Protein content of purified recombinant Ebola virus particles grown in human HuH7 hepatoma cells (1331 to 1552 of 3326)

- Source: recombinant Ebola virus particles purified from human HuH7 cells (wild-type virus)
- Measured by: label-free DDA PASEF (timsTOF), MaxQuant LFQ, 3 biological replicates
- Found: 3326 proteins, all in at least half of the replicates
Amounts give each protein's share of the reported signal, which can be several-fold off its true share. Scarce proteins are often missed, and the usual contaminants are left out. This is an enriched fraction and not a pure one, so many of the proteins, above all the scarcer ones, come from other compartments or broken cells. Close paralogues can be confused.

symbol	protein id	protein	amount (ppm)	known location
SULT1A1	P50225	Sulfotransferase 1A1	70	cytoplasm
NLE1	Q9NVX2	Notchless protein homolog 1	70	nucleus and nucleolus
POLR2A	P24928	DNA-directed RNA polymerase II subunit RPB1	70	nucleus and cytoplasm
GMPS	P49915	GMP synthase [glutamine-hydrolyzing]	70	cytoplasm and cytosol
PELP1	Q8IZL8	Proline-, glutamic acid- and leucine-rich protein 1	70	nucleus and nucleolus
SKIC8	Q9GZS3	Superkiller complex protein 8	70	nucleus and cytoplasm
CLNS1A	P54105	Methylosome subunit pICln	70	cytoplasm and cytosol
RAF1	P04049	RAF proto-oncogene serine/threonine-protein kinase	70	cytoplasm and cell membrane
GTF2I	P78347	General transcription factor II-I	70	cytoplasm and nucleus
LONP1	P36776	Lon protease homolog, mitochondrial	70	mitochondrion
PSMA1	P25786	Proteasome subunit alpha type-1	70	cytoplasm and nucleus
FAM98A	Q8NCA5	Protein FAM98A	69	
UFL1	O94874	E3 UFM1-protein ligase 1	69	endoplasmic reticulum and cytoplasm
RANGAP1	P46060	Ran GTPase-activating protein 1	69	cytoplasm and nucleus
GSTK1	Q9Y2Q3	Glutathione S-transferase kappa 1	69	peroxisome
HMGA1	P17096	High mobility group protein HMG-I/HMG-Y	69	nucleus and chromosome
BUD23	O43709	18S rRNA (guanine-N(7))-methyltransferase	69	nucleus and nucleoplasm
GOLGA2	Q08379	Golgin subfamily A member 2	69	Golgi and endoplasmic reticulum
NUDT21	O43809	Cleavage and polyadenylation specificity factor subunit 5	69	nucleus and cytoplasm
AFDN	P55196	Afadin	69	cell junction and adherens junction
SH3KBP1	Q96B97	SH3 domain-containing kinase-binding protein 1	69	cytoplasm and cytoskeleton
PYCR1	P32322	Pyrroline-5-carboxylate reductase 1, mitochondrial	69	mitochondrion
CTBP1	Q13363	C-terminal-binding protein 1	68	cytoplasm and nucleus
TMT1A	Q9H8H3	Thiol S-methyltransferase TMT1A	68	lipid droplet and endoplasmic reticulum
SHC1	P29353	SHC-transforming protein 1	68	cytoplasm and cell junction
DNM1L	O00429	Dynamin-1-like protein	68	cytoplasm and cytosol
EXOSC4	Q9NPD3	Exosome complex component RRP41	68	cytoplasm and nucleus
SLC46A1	Q96NT5	Proton-coupled folate transporter	68	cell membrane and apical cell membrane
NAGK	Q9UJ70	N-acetyl-D-glucosamine kinase	68	
EMC2	Q15006	ER membrane protein complex subunit 2	68	endoplasmic reticulum
SLC16A3	O15427	Monocarboxylate transporter 4	68	cell membrane and basolateral cell membrane
YIF1A	O95070	Protein YIF1A	68	endoplasmic reticulum and Golgi
ATP13A1	Q9HD20	Endoplasmic reticulum transmembrane helix translocase	68	endoplasmic reticulum
ATG4B	Q9Y4P1	Cysteine protease ATG4B	68	cytoplasm and cytosol
UBE2S	Q16763	Ubiquitin-conjugating enzyme E2 S	68	
CD151	P48509	CD151 antigen	68	cell membrane
DNAJB4	Q9UDY4	DnaJ homolog subfamily B member 4	68	cytoplasm and cell membrane
GMPPA	Q96IJ6	Mannose-1-phosphate guanylyltransferase regulatory subunit alpha	68	cytoplasm
CLDND1	Q9NY35	Claudin domain-containing protein 1	67	cell junction and tight junction
ROCK1	Q13464	Rho-associated protein kinase 1	67	cytoplasm and cytoskeleton
GRK2	P25098	Beta-adrenergic receptor kinase 1	67	cytoplasm and cell membrane
WDR18	Q9BV38	WD repeat-containing protein 18	67	nucleus and nucleolus
MARCKSL1	P49006	MARCKS-related protein	67	cytoplasm and cytoskeleton
GNG12	Q9UBI6	Guanine nucleotide-binding protein G(I)/G(S)/G(O) subunit gamma-12	67	cell membrane
TARS1	P26639	Threonine--tRNA ligase 1, cytoplasmic	67	cytoplasm
USP15	Q9Y4E8	Ubiquitin carboxyl-terminal hydrolase 15	67	cytoplasm and nucleus
NUP35	Q8NFH5	Nucleoporin NUP35	67	nucleus and nuclear pore complex
DRG1	Q9Y295	Developmentally-regulated GTP-binding protein 1	67	nucleus and cytoplasm
ALDH6A1	Q02252	Methylmalonate-semialdehyde/malonate-semialdehyde dehydrogenase [acylating], mitochondrial	67	mitochondrion
LSM4	Q9Y4Z0	U6 snRNA-associated Sm-like protein LSm4	67	nucleus
PTBP3	O95758	Polypyrimidine tract-binding protein 3	67	
FAM98B	Q52LJ0	Protein FAM98B	66	nucleus and cytoplasm
KIF11	P52732	Kinesin-like protein KIF11	66	cytoplasm and cytoskeleton
AKAP9	Q99996	A-kinase anchor protein 9	66	Golgi and cytoplasm
COX6C	P09669	Cytochrome c oxidase subunit 6C	66	mitochondrion
NUDC	Q9Y266	Nuclear migration protein nudC	66	cytoplasm and cytoskeleton
ARPC5L	Q9BPX5	Actin-related protein 2/3 complex subunit 5-like protein	66	cytoplasm and cytoskeleton
MTCH2	Q9Y6C9	Mitochondrial carrier homolog 2	66	mitochondrion
EIF2B4	Q9UI10	Translation initiation factor eIF2B subunit delta	66	cytoplasm and cytosol
PRKCI	P41743	Protein kinase C iota type	66	cytoplasm and membrane
SLC38A3	Q99624	Sodium-coupled neutral amino acid transporter 3	66	cell membrane and basolateral cell membrane
PACSIN2	Q9UNF0	Protein kinase C and casein kinase substrate in neurons protein 2	66	cytoplasm and cytoskeleton
KIF4A	O95239	Chromosome-associated kinesin KIF4A	66	nucleus and cytoplasm
MDH1	P40925	Malate dehydrogenase, cytoplasmic	66	cytoplasm and cytosol
LSM6	P62312	U6 snRNA-associated Sm-like protein LSm6	66	cytoplasm and nucleus
DDX39B	Q13838	Spliceosome RNA helicase DDX39B	66	nucleus and cytoplasm
NAPA	P54920	Alpha-soluble NSF attachment protein	65	cell membrane
ARF5	P84085	ADP-ribosylation factor 5	65	Golgi and cytoplasm
ACSS2	Q9NR19	Acetyl-coenzyme A synthetase, cytoplasmic	65	cytoplasm and cytosol
NME1	P15531	Nucleoside diphosphate kinase A	65	cytoplasm and nucleus
TJP1	Q07157	Tight junction protein 1	65	cell membrane and cell junction
GNE	Q9Y223	Bifunctional UDP-N-acetylglucosamine 2-epimerase/N-acetylmannosamine kinase	65	cytoplasm and cytosol
FMNL2	Q96PY5	Formin-like protein 2	65	cytoplasm
MRPS27	Q92552	Small ribosomal subunit protein mS27	65	cytoplasm and mitochondrion
LARP4	Q71RC2	La-related protein 4	65	cytoplasm and stress granule
CD46	P15529	Membrane cofactor protein	65	cytoplasmic vesicle and secretory vesicle
PSME4	Q14997	Proteasome activator complex subunit 4	65	cytoplasm and cytosol
IPO5	O00410	Importin-5	65	cytoplasm and nucleus
ACO2	Q99798	Aconitate hydratase, mitochondrial	65	mitochondrion
HS2ST1	Q7LGA3	Heparan sulfate 2-O-sulfotransferase 1	64	Golgi
NOSIP	Q9Y314	Nitric oxide synthase-interacting protein	64	cytoplasm and nucleus
RCC2	Q9P258	Protein RCC2	64	nucleus and nucleolus
SMC3	Q9UQE7	Structural maintenance of chromosomes protein 3	64	nucleus and chromosome
RAD50	Q92878	DNA repair protein RAD50	64	nucleus and chromosome
PCYT2	Q99447	Ethanolamine-phosphate cytidylyltransferase	64	
PTPN1	P18031	Tyrosine-protein phosphatase non-receptor type 1	64	endoplasmic reticulum
UBA5	Q9GZZ9	Ubiquitin-like modifier-activating enzyme 5	64	cytoplasm and nucleus
PLOD1	Q02809	Procollagen-lysine,2-oxoglutarate 5-dioxygenase 1	64	rough endoplasmic reticulum membrane
SORBS3	O60504	Vinexin	64	cell junction and cytoplasm
RPA3	P35244	Replication protein A 14 kDa subunit	64	nucleus
RAB13	P51153	Ras-related protein Rab-13	64	cell membrane and cytoplasmic vesicle membrane
ZDHHC5	Q9C0B5	Palmitoyltransferase ZDHHC5	64	cell membrane and synapse
DNM2	P50570	Dynamin-2	64	cytoplasm and cytoskeleton
PCM1	Q15154	Pericentriolar material 1 protein	64	cytoplasm and cytoskeleton
DHX36	Q9H2U1	ATP-dependent DNA/RNA helicase DHX36	64	nucleus and cytoplasm
GTF3C5	Q9Y5Q8	General transcription factor 3C polypeptide 5	64	nucleus
PPIL4	Q8WUA2	Peptidyl-prolyl cis-trans isomerase-like 4	64	nucleus
DHX38	Q92620	Pre-mRNA-splicing factor ATP-dependent RNA helicase PRP16	63	nucleus
SLC4A7	Q9Y6M7	Sodium bicarbonate cotransporter 3	63	basolateral cell membrane and apical cell membrane
NPLOC4	Q8TAT6	Nuclear protein localization protein 4 homolog	63	cytoplasm and cytosol
SLC35B2	Q8TB61	Adenosine 3'-phospho 5'-phosphosulfate transporter 1	63	Golgi
PLD1	Q13393	Phospholipase D1	63	cytoplasm and perinuclear region
BCLAF1	Q9NYF8	Bcl-2-associated transcription factor 1	63	cytoplasm and nucleus
FABP5	Q01469	Fatty acid-binding protein 5	63	cytoplasm and nucleus
STAT1	P42224	Signal transducer and activator of transcription 1-alpha/beta	63	cytoplasm and nucleus
WDR33	Q9C0J8	pre-mRNA 3' end processing protein WDR33	63	nucleus
NPM3	O75607	Nucleoplasmin-3	63	nucleus and nucleolus
LAS1L	Q9Y4W2	Ribosomal biogenesis protein LAS1L	63	nucleus and nucleolus
PRPF4	O43172	U4/U6 small nuclear ribonucleoprotein Prp4	63	nucleus
CDK5	Q00535	Cyclin-dependent kinase 5	63	cytoplasm and nucleus
ERH	P84090	Enhancer of rudimentary homolog	63	nucleus
ALDH4A1	P30038	Delta-1-pyrroline-5-carboxylate dehydrogenase, mitochondrial	63	mitochondrion
RPA1	P27694	Replication protein A 70 kDa DNA-binding subunit	63	nucleus and pml body
SNF8	Q96H20	Vacuolar-sorting protein SNF8	62	cytoplasm and endosome membrane
THRAP3	Q9Y2W1	Thyroid hormone receptor-associated protein 3	62	nucleus and nucleoplasm
MAP1LC3B2/MAP1LC3B	A6NCE7	Microtubule-associated protein 1 light chain 3 beta 2	62	cytoplasmic vesicle and autophagosome membrane
MAOB	P27338	Amine oxidase [flavin-containing] B	62	mitochondrion
ATP5ME	P56385	ATP synthase F(0) complex subunit e, mitochondrial	62	mitochondrion
DRG2	P55039	Developmentally-regulated GTP-binding protein 2	62	nucleus and cytoplasm
RPS27L	Q71UM5	Ribosomal protein eS27-like	62	
MAPKAPK2	P49137	MAP kinase-activated protein kinase 2	62	cytoplasm and nucleus
SLC29A1	Q99808	Equilibrative nucleoside transporter 1	62	basolateral cell membrane and apical cell membrane
ZC3HAV1L	Q96H79	Zinc finger CCCH-type antiviral protein 1-like	62	
AKR7A2	O43488	Aflatoxin B1 aldehyde reductase member 2	62	mitochondrion and Golgi
STX4	Q12846	Syntaxin-4	62	cell membrane and cell projection
CPSF7	Q8N684	Cleavage and polyadenylation specificity factor subunit 7	62	nucleus and cytoplasm
HECTD1	Q9ULT8	E3 ubiquitin-protein ligase HECTD1	62	
POLR2E	P19388	DNA-directed RNA polymerases I, II, and III subunit RPABC1	62	nucleus and nucleolus
JMJD6	Q6NYC1	Bifunctional arginine demethylase and lysyl-hydroxylase JMJD6	61	nucleus and nucleoplasm
GOSR1	O95249	Golgi SNAP receptor complex member 1	61	Golgi
ANKHD1	Q8IWZ3	Ankyrin repeat and KH domain-containing protein 1	61	cytoplasm
SGPL1	O95470	Sphingosine-1-phosphate lyase 1	61	endoplasmic reticulum
ARMC6	Q6NXE6	Armadillo repeat-containing protein 6	61	
GSPT1	P15170	Eukaryotic peptide chain release factor GTP-binding subunit ERF3A	61	
SUGP2	Q8IX01	SURP and G-patch domain-containing protein 2	61	nucleus
TMED7	Q9Y3B3	Transmembrane emp24 domain-containing protein 7	61	endoplasmic reticulum and Golgi
WASF1	Q92558	Actin-binding protein WASF1	61	cytoplasm and cytoskeleton
DPP3	Q9NY33	Dipeptidyl peptidase 3	61	cytoplasm and cytosol
CPS1	P31327	Carbamoyl-phosphate synthase [ammonia], mitochondrial	61	mitochondrion and nucleus
ATL2	Q8NHH9	Atlastin-2	61	endoplasmic reticulum
GAK	O14976	Cyclin-G-associated kinase	61	cytoplasm and perinuclear region
YTHDF1	Q9BYJ9	YTH domain-containing family protein 1	61	cytoplasm and p-body
ROBO1	Q9Y6N7	Roundabout homolog 1	61	cell membrane and cell projection
QTRT2	Q9H974	Queuine tRNA-ribosyltransferase accessory subunit 2	61	cytoplasm and mitochondrion
SUPT4H1	P63272	Transcription elongation factor SPT4	61	nucleus
GTF3C1	Q12789	General transcription factor 3C polypeptide 1	61	nucleus
PSMB2	P49721	Proteasome subunit beta type-2	61	cytoplasm and nucleus
UBAP1	Q9NZ09	Ubiquitin-associated protein 1	61	cytoplasm and cytosol
PMVK	Q15126	Phosphomevalonate kinase	61	cytoplasm and cytosol
HSPA14	Q0VDF9	Heat shock 70 kDa protein 14	60	cytoplasm and cytosol
ACOT7	O00154	Cytosolic acyl coenzyme A thioester hydrolase	60	cytoplasm and cytosol
POLR2C	P19387	DNA-directed RNA polymerase II subunit RPB3	60	nucleus
NAMPT	P43490	Nicotinamide phosphoribosyltransferase	60	nucleus and cytoplasm
TMEM87A	Q8NBN3	Transmembrane protein 87A	60	cell membrane and Golgi
BOP1	Q14137	Ribosome biogenesis protein BOP1	60	nucleus and nucleolus
ARHGEF2	Q92974	Rho guanine nucleotide exchange factor 2	60	cytoplasm and cytoskeleton
CKAP5	Q14008	Cytoskeleton-associated protein 5	60	cytoplasm and cytoskeleton
RANBP2	P49792	E3 SUMO-protein ligase RanBP2	60	nucleus and nuclear pore complex
RACGAP1	Q9H0H5	Rac GTPase-activating protein 1	60	nucleus and cytoplasm
OXSR1	O95747	Serine/threonine-protein kinase OSR1	60	cytoplasm
NOB1	Q9ULX3	RNA-binding protein NOB1	60	nucleus
ARHGAP1	Q07960	Rho GTPase-activating protein 1	60	cytoplasm
SLC25A11	Q02978	Mitochondrial 2-oxoglutarate/malate carrier protein	60	mitochondrion
PPP6R1	Q9UPN7	Serine/threonine-protein phosphatase 6 regulatory subunit 1	60	cytoplasm
PPP2R1B	P30154	Serine/threonine-protein phosphatase 2A 65 kDa regulatory subunit A beta isoform	60	
STAT3	P40763	Signal transducer and activator of transcription 3	59	cytoplasm and nucleus
GAPVD1	Q14C86	GTPase-activating protein and VPS9 domain-containing protein 1	59	membrane and endosome
STXBP3	O00186	Syntaxin-binding protein 3	59	cytoplasm and cytosol
PLEKHA5	Q9HAU0	Pleckstrin homology domain-containing family A member 5	59	cytoplasm
SAR1B	Q9Y6B6	Small COPII coat GTPase SAR1B	59	endoplasmic reticulum and Golgi
POFUT1	Q9H488	GDP-fucose protein O-fucosyltransferase 1	59	endoplasmic reticulum
PATL1	Q86TB9	Protein PAT1 homolog 1	59	cytoplasm and p-body
PLOD3	O60568	Multifunctional procollagen lysine hydroxylase and glycosyltransferase LH3	59	rough endoplasmic reticulum and endoplasmic reticulum
TPR	P12270	Nucleoprotein TPR	59	nucleus and nuclear pore complex
STX12	Q86Y82	Syntaxin-12	59	endosome membrane and Golgi
NOC3L	Q8WTT2	Nucleolar complex protein 3 homolog	59	nucleus and nucleolus
SF3A1	Q15459	Splicing factor 3A subunit 1	59	nucleus
RAB32	Q13637	Ras-related protein Rab-32	58	mitochondrion and cytoplasmic vesicle
S100P	P25815	Protein S100-P	58	nucleus and cytoplasm
HNRNPH2	P55795	Heterogeneous nuclear ribonucleoprotein H2	58	nucleus and nucleoplasm
FKBP8	Q14318	Peptidyl-prolyl cis-trans isomerase FKBP8	58	mitochondrion
IL1RAP	Q9NPH3	Interleukin-1 receptor accessory protein	58	cell membrane and secreted
ARFGAP1	Q8N6T3	ADP-ribosylation factor GTPase-activating protein 1	58	cytoplasm and Golgi
RCN2	Q14257	Reticulocalbin-2	58	endoplasmic reticulum
KDM5C	P41229	Lysine-specific demethylase 5C	58	nucleus
TOM1	O60784	Target of Myb1 membrane trafficking protein	58	cytoplasm and endosome membrane
TFCP2	Q12800	Alpha-globin transcription factor CP2	58	nucleus
CHMP3	Q9Y3E7	Charged multivesicular body protein 3	58	cytoplasm and cytosol
DIAPH1	O60610	Protein diaphanous homolog 1	58	cell membrane and cell projection
PLXNB1	O43157	Plexin-B1	58	cell membrane and secreted
POLR1C	O15160	DNA-directed RNA polymerases I and III subunit RPAC1	58	nucleus and nucleolus
MAGOHB	Q96A72	Protein mago nashi homolog 2	58	nucleus
AP1S1	P61966	AP-1 complex subunit sigma-1A	58	Golgi and cytoplasmic vesicle membrane
FAM120A	Q9NZB2	Constitutive coactivator of PPAR-gamma-like protein 1	58	cytoplasm and cell membrane
ELAC2	Q9BQ52	Zinc phosphodiesterase ELAC protein 2	58	mitochondrion and nucleus
MVK	Q03426	Mevalonate kinase	58	cytoplasm and peroxisome
IPO8	O15397	Importin-8	58	cytoplasm and nucleus
PICALM	Q13492	Phosphatidylinositol-binding clathrin assembly protein	58	cell membrane and membrane
SLC16A7	O60669	Monocarboxylate transporter 2	58	cell membrane and basolateral cell membrane
PYCR2	Q96C36	Pyrroline-5-carboxylate reductase 2	58	cytoplasm and mitochondrion
TRIM26	Q12899	Tripartite motif-containing protein 26	58	cytoplasm and nucleus
PPP6C	O00743	Serine/threonine-protein phosphatase 6 catalytic subunit	58	mitochondrion and cytoplasm
VPS26A	O75436	Vacuolar protein sorting-associated protein 26A	57	cytoplasm and endosome membrane
HADH	Q16836	Hydroxyacyl-coenzyme A dehydrogenase, mitochondrial	57	mitochondrion
PARD3	Q8TEW0	Partitioning defective 3 homolog	57	cytoplasm and endomembrane system
USP7	Q93009	Ubiquitin carboxyl-terminal hydrolase 7	57	nucleus and cytoplasm
AP2A1	O95782	AP-2 complex subunit alpha-1	57	cell membrane and membrane
SLC1A4	P43007	Neutral amino acid transporter A	57	membrane and melanosome
CRNKL1	Q9BZJ0	Crooked neck-like protein 1	57	nucleus
ANLN	Q9NQW6	Anillin	57	nucleus and cytoplasm
CNOT2	Q9NZN8	CCR4-NOT transcription complex subunit 2	57	cytoplasm and nucleus
CTR9	Q6PD62	RNA polymerase-associated protein CTR9 homolog	57	nucleus
DCTN2	Q13561	Dynactin subunit 2	57	cytoplasm and cytoskeleton
NTMT1	Q9BV86	N-terminal Xaa-Pro-Lys N-methyltransferase 1	57	nucleus
MSI1	O43347	RNA-binding protein Musashi homolog 1	57	cytoplasm and nucleus
MAN2A1	Q16706	Alpha-mannosidase 2	57	Golgi
GRPEL1	Q9HAV7	GrpE protein homolog 1, mitochondrial	57	mitochondrion
PDCD5	O14737	Programmed cell death protein 5	57	
ARPC1A	Q92747	Actin-related protein 2/3 complex subunit 1A	56	cytoplasm and cytoskeleton
SDAD1	Q9NVU7	Protein SDA1 homolog	56	nucleus and nucleolus
NXF1	Q9UBU9	Nuclear RNA export factor 1	56	nucleus and nucleoplasm
NDUFB10	O96000	NADH dehydrogenase [ubiquinone] 1 beta subcomplex subunit 10	56	mitochondrion